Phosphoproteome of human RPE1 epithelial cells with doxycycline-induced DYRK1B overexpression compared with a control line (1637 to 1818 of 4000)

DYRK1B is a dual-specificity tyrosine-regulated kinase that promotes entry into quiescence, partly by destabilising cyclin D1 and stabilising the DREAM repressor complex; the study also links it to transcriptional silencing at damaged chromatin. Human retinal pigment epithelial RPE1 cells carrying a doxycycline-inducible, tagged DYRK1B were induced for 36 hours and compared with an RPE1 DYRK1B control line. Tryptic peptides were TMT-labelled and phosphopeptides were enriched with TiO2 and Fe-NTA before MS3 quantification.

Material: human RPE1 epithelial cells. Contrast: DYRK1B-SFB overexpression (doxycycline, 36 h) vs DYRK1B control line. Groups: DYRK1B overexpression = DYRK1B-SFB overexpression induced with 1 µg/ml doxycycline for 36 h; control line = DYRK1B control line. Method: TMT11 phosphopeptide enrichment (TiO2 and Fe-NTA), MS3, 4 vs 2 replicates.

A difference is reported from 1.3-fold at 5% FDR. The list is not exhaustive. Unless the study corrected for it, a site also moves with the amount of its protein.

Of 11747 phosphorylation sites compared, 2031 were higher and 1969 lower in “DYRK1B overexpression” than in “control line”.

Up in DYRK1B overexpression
Desmoglein-2 (DSG2 S703) [Q14126] | 1.8×, 4/4 agree
E3 ubiquitin-protein ligase HECTD1 (HECTD1 S1772) [Q9ULT8] | 1.8×, 4/4 agree
Heterogeneous nuclear ribonucleoprotein U-like protein 2 (HNRNPUL2 S188) [Q1KMD3] | 1.8×, 4/4 agree
DENN domain-containing protein 4C (DENND4C S989) [Q5VZ89] | 1.8×, 4/4 agree
182 kDa tankyrase-1-binding protein (TNKS1BP1 S967) [Q9C0C2] | 1.8×, 4/4 agree
Rab GTPase-binding effector protein 1 (RABEP1 S407) [Q15276] | 1.8×, 4/4 agree
Latent-transforming growth factor beta-binding protein 2 (LTBP2 S250) [Q14767] | 1.8×, 4/4 agree
Ras-related GTP-binding protein C (RRAGC S15) [Q9HB90] | 1.8×, 4/4 agree
Sorbin and SH3 domain-containing protein 2 (SORBS2 T277) [O94875] | 1.8×, 4/4 agree
Serine/threonine-protein kinase N2 (PKN2 T124) [Q16513] | 1.8×, 4/4 agree
NGFI-A-binding protein 2 (NAB2 S171) [Q15742] | 1.8×, 4/4 agree
Gamma-interferon-inducible protein 16 (IFI16 S106) [Q16666] | 1.8×, 4/4 agree
FMR1-interacting protein NUFIP2 (NUFIP2 T571) [Q7Z417] | 1.7×, 4/4 agree
Receptor tyrosine-protein kinase erbB-2 (ERBB2 S1054) [P04626] | 1.7×, 4/4 agree
Mitogen-activated protein kinase kinase kinase 3 (MAP3K3 S237) [Q99759] | 1.7×, 4/4 agree
Sodium bicarbonate cotransporter 3 (SLC4A7 S407) [Q9Y6M7] | 1.7×, 4/4 agree
Uncharacterized protein KIAA1671 (KIAA1671 T126) [Q9BY89] | 1.7×, 4/4 agree
Protein timeless homolog (TIMELESS S281) [Q9UNS1] | 1.7×, 4/4 agree
Leucyl-cystinyl aminopeptidase (LNPEP S91) [Q9UIQ6] | 1.7×, 4/4 agree
Amyloid beta precursor protein binding family B member 2 (APBB2 S409) [Q92870] | 1.7×, 4/4 agree
Bcl2-associated agonist of cell death (BAD S75) [Q92934] | 1.7×, 4/4 agree
Protein WWC3 (WWC3 S933) [Q9ULE0] | 1.7×, 4/4 agree
Phosphatidate phosphatase LPIN2 (LPIN2 S243) [Q92539] | 1.7×, 4/4 agree
WD repeat-containing protein 44 (WDR44 S565) [Q5JSH3] | 1.7×, 4/4 agree
Protein prune homolog 2 (PRUNE2 S1803) [Q8WUY3] | 1.7×, 4/4 agree
5'-AMP-activated protein kinase subunit beta-2 (PRKAB2 S184) [O43741] | 1.7×, 4/4 agree
Adenomatous polyposis coli protein (APC S2350) [P25054] | 1.7×, 4/4 agree
Zinc finger protein 638 (ZNF638 S383) [Q14966] | 1.7×, 4/4 agree
Exportin-1 (XPO1 S1055) [O14980] | 1.7×, 4/4 agree
Band 4.1-like protein 3 (EPB41L3 T462) [Q9Y2J2] | 1.7×, 4/4 agree
Neuron navigator 1 (NAV1 S490) [Q8NEY1] | 1.7×, 4/4 agree
Leucyl-cystinyl aminopeptidase (LNPEP S80) [Q9UIQ6] | 1.7×, 4/4 agree
Sequestosome-1 (SQSTM1 S276) [Q13501] | 1.7×, 4/4 agree
Band 4.1-like protein 2 (EPB41L2 S386) [O43491] | 1.7×, 4/4 agree
E3 ubiquitin-protein ligase HUWE1 (HUWE1 S3757) [Q7Z6Z7] | 1.7×, 4/4 agree
Apoptotic chromatin condensation inducer in the nucleus (ACIN1 S561) [Q9UKV3] | 1.7×, 4/4 agree
cAMP-dependent protein kinase type II-alpha regulatory subunit (PRKAR2A S99) [P13861] | 1.7×, 4/4 agree
SH2/SH3 adapter protein NCK1 (NCK1 S91) [P16333] | 1.7×, 4/4 agree
Girdin (CCDC88A S1417) [Q3V6T2] | 1.7×, 4/4 agree
Unconventional myosin-IXb (MYO9B S1356) [Q13459] | 1.7×, 4/4 agree
Serine/threonine-protein kinase TBK1 (TBK1 S716) [Q9UHD2] | 1.7×, 4/4 agree
Myotubularin-related protein 12 (MTMR12 S564) [Q9C0I1] | 1.7×, 4/4 agree
Bromodomain-containing protein 9 (BRD9 S588) [Q9H8M2] | 1.7×, 4/4 agree
Protein PML (PML S565) [P29590] | 1.7×, 4/4 agree
Zinc finger protein 652 (ZNF652 S204) [Q9Y2D9] | 1.7×, 4/4 agree
Catenin delta-1 (CTNND1 S269) [O60716] | 1.7×, 4/4 agree
Ankyrin repeat and LEM domain-containing protein 2 (ANKLE2 S662) [Q86XL3] | 1.7×, 4/4 agree
Regulation of nuclear pre-mRNA domain-containing protein 2 (RPRD2 S976) [Q5VT52] | 1.7×, 4/4 agree
BET1-like protein (BET1L S9) [Q9NYM9] | 1.7×, 4/4 agree
Microtubule-associated protein 1A (MAP1A S2104) [P78559] | 1.7×, 4/4 agree
Nck-associated protein 5-like (NCKAP5L S630) [Q9HCH0] | 1.7×, 4/4 agree
Sister chromatid cohesion protein PDS5 homolog B (PDS5B T1255) [Q9NTI5] | 1.7×, 4/4 agree
Sister chromatid cohesion protein PDS5 homolog B (PDS5B S1259) [Q9NTI5] | 1.7×, 4/4 agree
Tenascin-X (TNXB S3436 and/or S3439 and/or T3440) [P22105] | 1.7×, 4/4 agree
Coiled-coil domain-containing protein 9 (CCDC9 S202) [Q9Y3X0] | 1.7×, 4/4 agree
Tensin-2 (TNS2 S646) [Q63HR2] | 1.7×, 4/4 agree
Heterochromatin protein 1-binding protein 3 (HP1BP3 S248) [Q5SSJ5] | 1.7×, 4/4 agree
Ribonuclease P protein subunit p38 (RPP38 S253) [P78345] | 1.7×, 4/4 agree
Transport and Golgi organization protein 1 homolog (MIA3 S1702) [Q5JRA6] | 1.7×, 4/4 agree
Cysteine and glycine-rich protein 1 (CSRP1 S192) [P21291] | 1.7×, 4/4 agree
SURP and G-patch domain-containing protein 1 (SUGP1 S409) [Q8IWZ8] | 1.7×, 4/4 agree
Ankyrin-3 (ANK3 S1459) [Q12955] | 1.7×, 4/4 agree
Protein bicaudal C homolog 1 (BICC1 S26) [Q9H694] | 1.7×, 4/4 agree
M-phase-specific PLK1-interacting protein (MPLKIP T10) [Q8TAP9] | 1.7×, 4/4 agree
Nuclear pore complex protein Nup214 (NUP214 S651) [P35658] | 1.7×, 4/4 agree
Partitioning defective 3 homolog B (PARD3B S710) [Q8TEW8] | 1.7×, 4/4 agree
C-myc promoter-binding protein (DENND4A S922) [Q7Z401] | 1.7×, 4/4 agree
3'-5' RNA helicase YTHDC2 (YTHDC2 S1267) [Q9H6S0] | 1.7×, 4/4 agree
MAP7 domain-containing protein 1 (MAP7D1 S368) [Q3KQU3] | 1.7×, 4/4 agree
Protein phosphatase 1G (PPM1G S527) [O15355] | 1.7×, 4/4 agree
PHD finger protein 12 (PHF12 S134) [Q96QT6] | 1.7×, 4/4 agree
Protein LSM12 (LSM12 T73) [Q3MHD2] | 1.7×, 4/4 agree
E3 ubiquitin-protein ligase NEDD4-like (NEDD4L T302) [Q96PU5] | 1.7×, 4/4 agree
Zinc finger CCHC domain-containing protein 8 (ZCCHC8 S658) [Q6NZY4] | 1.7×, 4/4 agree
Multifunctional protein CAD (CAD S1406) [P27708] | 1.7×, 4/4 agree
CLIP-associating protein 1 (CLASP1 T711) [Q7Z460] | 1.7×, 4/4 agree
Solute carrier family 35 member F6 (SLC35F6 T363) [Q8N357] | 1.7×, 4/4 agree
Ral GTPase-activating protein subunit alpha-1 (RALGAPA1 T754) [Q6GYQ0] | 1.7×, 4/4 agree
Alpha-adducin (ADD1 S586) [P35611] | 1.7×, 4/4 agree
Protein FAM83H (FAM83H S1098) [Q6ZRV2] | 1.7×, 4/4 agree
RelA-associated inhibitor (PPP1R13L S332) [Q8WUF5] | 1.7×, 4/4 agree
Tight junction protein 1 (TJP1 S968) [Q07157] | 1.7×, 4/4 agree
Apoptotic chromatin condensation inducer in the nucleus (ACIN1 S863) [Q9UKV3] | 1.7×, 4/4 agree
Vimentin (VIM S10) [P08670] | 1.7×, 4/4 agree
Protein PML (PML S505) [P29590] | 1.7×, 4/4 agree
YEATS domain-containing protein 2 (YEATS2 S473) [Q9ULM3] | 1.7×, 4/4 agree
YEATS domain-containing protein 2 (YEATS2 S465) [Q9ULM3] | 1.7×, 4/4 agree
Band 4.1-like protein 3 (EPB41L3 S460) [Q9Y2J2] | 1.7×, 4/4 agree
Mitogen-activated protein kinase kinase kinase kinase 4 (MAP4K4 S800) [O95819] | 1.7×, 4/4 agree
Apoptosis-inducing factor 1, mitochondrial (AIFM1 S268) [O95831] | 1.7×, 4/4 agree
RNA polymerase II subunit A C-terminal domain phosphatase (CTDP1 S740) [Q9Y5B0] | 1.7×, 4/4 agree

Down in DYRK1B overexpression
Kinesin-like protein KIF20B (KIF20B S1740) [Q96Q89] | 1.7×, 4/4 agree
Nucleolar protein 8 (NOL8 S660) [Q76FK4] | 1.7×, 4/4 agree
Centromere protein C (CENPC S538) [Q03188] | 1.7×, 4/4 agree
Nuclear pore complex protein Nup153 (NUP153 S209) [P49790] | 1.7×, 4/4 agree
Protein FAM83D (FAM83D S493) [Q9H4H8] | 1.7×, 4/4 agree
Choline-phosphate cytidylyltransferase B (PCYT1B S233) [Q9Y5K3] | 1.7×, 4/4 agree
Cytoplasmic dynein 1 light intermediate chain 2 (DYNC1LI2 S446) [O43237] | 1.7×, 4/4 agree
DNA topoisomerase 2-alpha (TOP2A S1106) [P11388] | 1.7×, 4/4 agree
Zinc finger CCCH domain-containing protein 11A (ZC3H11A S108) [O75152] | 1.7×, 4/4 agree
GMP synthase [glutamine-hydrolyzing] (GMPS S332) [P49915] | 1.7×, 4/4 agree
Target of Myb1 membrane trafficking protein (TOM1 S461) [O60784] | 1.7×, 4/4 agree
Biorientation of chromosomes in cell division protein 1-like 1 (BOD1L1 S2986) [Q8NFC6] | 1.7×, 4/4 agree
Mediator of DNA damage checkpoint protein 1 (MDC1 T1548) [Q14676] | 1.7×, 4/4 agree
Ribonucleases P/MRP protein subunit POP1 (POP1 S367) [Q99575] | 1.7×, 4/4 agree
Lamina-associated polypeptide 2, isoforms beta/gamma (TMPO T355) [P42167] | 1.7×, 4/4 agree
Smoothelin (SMTN S304) [P53814] | 1.7×, 4/4 agree
Activity-dependent neuroprotector homeobox protein (ADNP S98) [Q9H2P0] | 1.7×, 4/4 agree
Centromere protein U (CENPU S111) [Q71F23] | 1.7×, 4/4 agree
Tyrosine-protein phosphatase non-receptor type 13 (PTPN13 S911) [Q12923] | 1.7×, 4/4 agree
Synergin gamma (SYNRG S473) [Q9UMZ2] | 1.7×, 4/4 agree
Interferon regulatory factor 2-binding protein 1 (IRF2BP1 S384) [Q8IU81] | 1.7×, 4/4 agree
Acetyl-coenzyme A transporter 1 (SLC33A1 S22) [O00400] | 1.7×, 4/4 agree
Proteasome inhibitor PI31 subunit (PSMF1 S153) [Q92530] | 1.7×, 4/4 agree
MKI67 FHA domain-interacting nucleolar phosphoprotein (NIFK T238) [Q9BYG3] | 1.7×, 4/4 agree
DNA topoisomerase 2-alpha (TOP2A T1244) [P11388] | 1.7×, 4/4 agree
Anillin (ANLN S141) [Q9NQW6] | 1.7×, 4/4 agree
Pericentriolar material 1 protein (PCM1 S644) [Q15154] | 1.7×, 4/4 agree
Fos-related antigen 1 (FOSL1 S74) [P15407] | 1.7×, 4/4 agree
Coiled-coil domain-containing protein 86 (CCDC86 S110) [Q9H6F5] | 1.7×, 4/4 agree
SH2 domain-containing adapter protein B (SHB S10) [Q15464] | 1.7×, 4/4 agree
RELT-like protein 1 (RELL1 S224) [Q8IUW5] | 1.7×, 4/4 agree
UBX domain-containing protein 6 (UBXN6 S96) [Q9BZV1] | 1.7×, 4/4 agree
Nuclear factor 1 C-type (NFIC S323) [P08651] | 1.7×, 4/4 agree
Cdc42 effector protein 1 (CDC42EP1 S190) [Q00587] | 1.7×, 4/4 agree
3'-5' RNA helicase YTHDC2 (YTHDC2 S8) [Q9H6S0] | 1.7×, 4/4 agree
ATP-dependent DNA helicase Q4 (RECQL4 S251) [O94761] | 1.7×, 4/4 agree
G2 and S phase-expressed protein 1 (GTSE1 S594) [Q9NYZ3] | 1.7×, 4/4 agree
Protein ELYS (AHCTF1 S1222) [Q8WYP5] | 1.7×, 4/4 agree
SNARE-associated protein Snapin (SNAPIN S133) [O95295] | 1.7×, 4/4 agree
RNA-binding protein 6 (RBM6 S1025) [P78332] | 1.7×, 4/4 agree
Nuclear pore complex protein Nup155 (NUP155 S992) [O75694] | 1.7×, 4/4 agree
Vimentin (VIM S27) [P08670] | 1.7×, 4/4 agree
Telomere-associated protein RIF1 (RIF1 S1693) [Q5UIP0] | 1.7×, 4/4 agree
B-cell CLL/lymphoma 7 protein family member C (BCL7C S126) [Q8WUZ0] | 1.7×, 4/4 agree
TATA-binding protein-associated factor 172 (BTAF1 S224) [O14981] | 1.7×, 4/4 agree
La-related protein 4B (LARP4B S736) [Q92615] | 1.7×, 4/4 agree
TBC1 domain family member 23 (TBC1D23 S466 and/or S469) [Q9NUY8] | 1.7×, 4/4 agree
Cytoplasmic dynein 1 light intermediate chain 1 (DYNC1LI1 S207) [Q9Y6G9] | 1.7×, 4/4 agree
FMR1-interacting protein NUFIP2 (NUFIP2 T220) [Q7Z417] | 1.7×, 4/4 agree
Ribonucleoprotein PTB-binding 1 (RAVER1 S17) [Q8IY67] | 1.7×, 4/4 agree
Serine/threonine-protein kinase SMG1 (SMG1 Y995 and/or Y998) [Q96Q15] | 1.7×, 4/4 agree
STE20/SPS1-related proline-alanine-rich protein kinase (STK39 S385) [Q9UEW8] | 1.7×, 4/4 agree
Nucleoporin NUP188 (NUP188 S1709) [Q5SRE5] | 1.7×, 4/4 agree
E3 ubiquitin-protein ligase UHRF2 (UHRF2 S667) [Q96PU4] | 1.7×, 4/4 agree
tRNA wybutosine-synthesizing protein 4 (LCMT2 Y419) [O60294] | 1.7×, 4/4 agree
Serine/threonine-protein kinase N1 (PKN1 S537) [Q16512] | 1.7×, 4/4 agree
Vacuolar protein sorting-associated protein 11 homolog (VPS11 S590) [Q9H270] | 1.7×, 4/4 agree
Exocyst complex component 1 (EXOC1 S473) [Q9NV70] | 1.7×, 4/4 agree
LIM and SH3 domain protein 1 (LASP1 T104) [Q14847] | 1.7×, 4/4 agree
C-Jun-amino-terminal kinase-interacting protein 4 (SPAG9 S329) [O60271] | 1.7×, 4/4 agree
Host cell factor 1 (HCFC1 S598) [P51610] | 1.7×, 4/4 agree
Serine/arginine repetitive matrix protein 2 (SRRM2 S876) [Q9UQ35] | 1.7×, 4/4 agree
Centrosomal protein of 41 kDa (CEP41 S99) [Q9BYV8] | 1.7×, 4/4 agree
Non-histone chromosomal protein HMG-14 (HMGN1 S99) [P05114] | 1.7×, 4/4 agree
Coiled-coil domain-containing protein 86 (CCDC86 S58) [Q9H6F5] | 1.7×, 4/4 agree
Neuroblast differentiation-associated protein AHNAK (AHNAK S5851) [Q09666] | 1.7×, 4/4 agree
Prelamin-A/C (LMNA S392) [P02545] | 1.7×, 4/4 agree
Coiled-coil domain-containing protein 9 (CCDC9 S386) [Q9Y3X0] | 1.7×, 4/4 agree
Heterogeneous nuclear ribonucleoprotein K (HNRNPK S379) [P61978] | 1.7×, 4/4 agree
Putative RNA-binding protein 15B (RBM15B S552) [Q8NDT2] | 1.7×, 4/4 agree
General transcription factor 3C polypeptide 1 (GTF3C1 S1854) [Q12789] | 1.7×, 4/4 agree
High mobility group protein HMG-I/HMG-Y (HMGA1 T39) [P17096] | 1.7×, 4/4 agree
Protein flightless-1 homolog (FLII S856) [Q13045] | 1.7×, 4/4 agree
Protein timeless homolog (TIMELESS S1149) [Q9UNS1] | 1.7×, 4/4 agree
BAR/IMD domain-containing adapter protein 2-like 1 (BAIAP2L1 S261) [Q9UHR4] | 1.7×, 4/4 agree
MRG/MORF4L-binding protein (MRGBP S195) [Q9NV56] | 1.7×, 4/4 agree
DNA ligase 1 (LIG1 S66) [P18858] | 1.7×, 4/4 agree
E3 SUMO-protein ligase PIAS1 (PIAS1 S503) [O75925] | 1.7×, 4/4 agree
SURP and G-patch domain-containing protein 2 (SUGP2 S573) [Q8IX01] | 1.7×, 4/4 agree
BPTF-associated chromatin complex component 1 (BACC1 S96) [Q8IXM2] | 1.7×, 4/4 agree
Rho GTPase-activating protein 7 (DLC1 S526) [Q96QB1] | 1.7×, 4/4 agree
Transmembrane protein 245 (TMEM245 S322) [Q9H330] | 1.7×, 4/4 agree
Phosphatidylserine synthase 1 (PTDSS1 S442) [P48651] | 1.7×, 4/4 agree
TP53-binding protein 1 (TP53BP1 S1028) [Q12888] | 1.7×, 4/4 agree
E3 ubiquitin-protein ligase CBL-B (CBLB T479) [Q13191] | 1.7×, 4/4 agree
Tonsoku-like protein (TONSL S870) [Q96HA7] | 1.7×, 4/4 agree
SLIT-ROBO Rho GTPase-activating protein 2 (SRGAP2 T1060) [O75044] | 1.7×, 4/4 agree
Metaxin-3 (MTX3 S311) [Q5HYI7] | 1.7×, 4/4 agree
Lysine-specific demethylase PHF2 (PHF2 S899) [O75151] | 1.7×, 4/4 agree
Pleckstrin homology-like domain family B member 2 (PHLDB2 T574) [Q86SQ0] | 1.7×, 4/4 agree
Ski oncogene (SKI S515) [P12755] | 1.7×, 4/4 agree